ROHU_016465 (Annexin) in Labeo rohita

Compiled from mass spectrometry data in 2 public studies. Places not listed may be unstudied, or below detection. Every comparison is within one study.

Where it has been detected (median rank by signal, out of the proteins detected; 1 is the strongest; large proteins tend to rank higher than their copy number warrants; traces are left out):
• intestine | #260 of 2000 (1 study)
• kidney | #320 of 820 (1 study)
• kidney (Labeo rohita with Edwardsiella tarda) | #350 of 660 (1 study)